== R86 (Serpinb9b) in Mus musculus ==

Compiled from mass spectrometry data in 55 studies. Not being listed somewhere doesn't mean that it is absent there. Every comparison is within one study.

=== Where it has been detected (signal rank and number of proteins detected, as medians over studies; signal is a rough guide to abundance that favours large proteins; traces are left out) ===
cortical astrocytes	no. 52 of 6500 (1 study)
MH22a cells	no. 200 of 6300 (1 study)
C2C12 cells	no. 380 of 6100 (2 studies, 230 to 530)
hepatoma cells	no. 720 of 8600 (1 study)
lung fibroblasts	no. 660 of 7100 (1 study)
gonadal white adipocytes	no. 1100 of 7600 (1 study)
TtT/GF cells	no. 650 of 2000 (1 study)
pancreatic cancer cells	no. 1400 of 7100 (1 study)
iKras PDAC cells	no. 1300 of 5100 (1 study)
skin fibroblasts	no. 1400 of 5400 (1 study)
reprogrammed hepatocytes	no. 1200 of 3800 (1 study)
AML12 cells	no. 1200 of 3900 (2 studies, 620 to 1800)
podocytes	no. 1900 of 7400 (1 study)
ML-1 cells	no. 2200 of 7000 (1 study)
blood myeloid cells	no. 2100 of 6000 (1 study)
peritoneal macrophages	no. 2700 of 6800 (1 study)
glomeruli	no. 3300 of 9700 (1 study)
kidney glomerulus	no. 3200 of 8800 (1 study)
rectus femoris muscle	no. 1800 of 2700 (1 study)
Hepa 1-6 cells	no. 2300 of 4500 (1 study)
lung	no. 2800 of 5700 (4 studies, 1200 to 3600)
pancreatic islets	no. 2900 of 5900 (1 study)
embryonic stem cells	no. 2700 of 5200 (7 studies, 2000 to 4900)
Hoxb8-derived macrophages	no. 2500 of 4300 (1 study)
bone marrow-derived macrophages	no. 2800 of 5000 (2 studies, 2100 to 3600)
bEnd.3 cells	no. 3100 of 5600 (1 study)
pluripotent stem cells	no. 4200 of 7000 (1 study)
thoracic aorta	no. 4500 of 7900 (1 study)
CD8+ T cells	no. 4700 of 7700 (1 study)

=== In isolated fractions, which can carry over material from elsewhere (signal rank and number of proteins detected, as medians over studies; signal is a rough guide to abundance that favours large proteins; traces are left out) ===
mast cells, secretome	no. 99 of 340 (1 study)
gonadal white adipocytes, culture medium	no. 460 of 6900 (1 study)
mast cell intracellular traps, secretome	no. 120 of 440 (1 study)
small intestinal epithelial cells, cytosol	no. 410 of 4900 (1 study)
C2C12 cells, cytoplasm	no. 720 of 6900 (1 study)
brain endothelial cells, culture medium	no. 540 of 2000 (1 study)
small intestinal epithelial cells, membranes	no. 1800 of 6400 (1 study)

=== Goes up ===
secreted proteins in concentrated culture supernatant of mouse 9091 pancreatic cancer cells; trametinib plus nintedanib (3 days) vs untreated: 2.3x (n=3)
secreted proteins in concentrated culture supernatant of mouse 9091 pancreatic cancer cells; trametinib plus nintedanib (7 days) vs untreated: 1.8x (n=3)
cultured Kras-driven mouse cancer cells (PMXS vector control line); 24 h starvation vs untreated: 1.3x (n=3)
primary CD4+ T cells from mice transduced with an empty vector; CD3/CD28 activation for 24 h vs non-stimulated, empty vector: 1.9x (n=4)
primary CD4+ T cells from mice transduced with an empty vector; CD3/CD28 activation for 48 h vs non-stimulated, empty vector: 3.2x (n=4)
mouse embryonic stem cells (E14TG2a) differentiated towards epiblast-like cells; 6 h of epiblast-like cell induction vs untreated: 3.5x (n=4)
mouse embryonic stem cells (E14TG2a) differentiated towards epiblast-like cells; 24 h of epiblast-like cell induction vs untreated: 3.3x (n=4)
mouse E14Tg2a embryonic stem cells; 2iL to serum/LIF for 1 day vs 2iL: 2x (n=3)
mouse E14Tg2a embryonic stem cells; CHIR99021 only (PD0325901 withdrawn) for 1 day vs 2iL: 1.5x (n=3)
female 1.8 XX mouse embryonic stem cells; Klhl13 and Dusp9 heterozygous deletion vs XX wild type: 1.9x (n=6)
mouse EPP2 pancreatic cancer cells with doxycycline-induced Cas9; Ctu1 knockout vs control, both with 50 nM rapamycin: 2.6x (n=5)
mouse EPP2 pancreatic cancer cells with doxycycline-induced Cas9; Elp3 knockout vs control, both with 50 nM rapamycin: 2.8x (n=5)
mouse EPP2 pancreatic cancer cells with doxycycline-induced Cas9; 50 nM rapamycin (40 h) vs DMSO in Ctu1 knockout cells: 4x (n=5)
mouse EPP2 pancreatic cancer cells with doxycycline-induced Cas9; 50 nM rapamycin (40 h) vs DMSO in Elp3 knockout cells: 3.2x (n=5)
medium conditioned for 24 h by gonadal white adipose tissue adipocytes from high-fat-diet-fed mice; medium from Atg7 knockout adipocytes vs medium from wild type adipocytes, both on high-fat diet: 9.1x (n=4)
immortalized adult-derived mouse microglial (IMG) cells; LPS (24 h) vs untreated, in wild type cells: 2x (n=3)
YFP-high sorted Purkinje neurons of mice; Mfn2 knockout vs control, at 8 weeks: 1.6x (n=3)
RAW264.7-Dox-Cas9 mouse macrophage cells with Cas9 induced by doxycycline; Psmb7 knockout vs ROSA control knockout, untreated: 1.7x (n=3)
RAW264.7-Dox-Cas9 mouse macrophage cells with Cas9 induced by doxycycline; Psmb7 knockout vs ROSA control knockout, both stimulated with LPS: 1.9x (n=3)

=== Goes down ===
C2C12 mouse myoblast cells; Zbed6 knockout vs wild type: 6.3x
cultured mouse cells with wild-type ZNG1; Beng50 vs untreated, wild-type cells: 1.7x (n=4)
mouse embryonic fibroblasts and early iPSC colonies during reprogramming with Yamanaka factors; CYLD-deficient vs wild-type, day 4 of reprogramming: 3x (n=3)
mouse embryonic fibroblasts and early iPSC colonies during reprogramming with Yamanaka factors; day 3 vs day 0 of reprogramming, wild-type: 3x (n=3)
mouse embryonic fibroblasts and early iPSC colonies during reprogramming with Yamanaka factors; day 3 vs day 0 of reprogramming, CYLD-deficient: 1.6x (n=3)
mouse embryonic stem cells (E14TG2a) differentiated towards epiblast-like cells; 72 h of epiblast-like cell induction vs untreated: 15x (n=4)
mouse E14Tg2a embryonic stem cells; serum/LIF steady state vs 2iL ground state: 1.6x (n=3)
mouse E14Tg2a embryonic stem cells; epiblast-like stem cells (72 h) vs 2iL ground state: 3.5x (n=3)
mouse E14Tg2a embryonic stem cells; 2iL to serum/LIF for 3 days vs 2iL: 2.3x (n=3)
mouse E14Tg2a embryonic stem cells; 2iL to serum/LIF for 7 days vs 2iL: 1.7x (n=3)
mouse E14 embryonic stem cells; mTOR inhibitor (48 h) vs untreated: 2.2x (n=3)
mouse embryonic stem cell-derived gastruloids; 72 h vs 0 h: 1.7x (n=3)
mouse embryonic stem cell-derived gastruloids; 48 h vs 0 h: 1.6x (n=3)
mouse embryonic stem cell-derived gastruloids; 96 h vs 0 h: 2.3x (n=3)
organic phase (non-RNA-bound) protein fraction (OOPS) of mouse iKras pancreatic ductal adenocarcinoma cells; Kras G12D induction (doxycycline 24 h) vs uninduced: 1.8x (n=8)
whole lung of C57BL/6 mice; old (24 months) vs young (3 months): quantified only in young (n=4)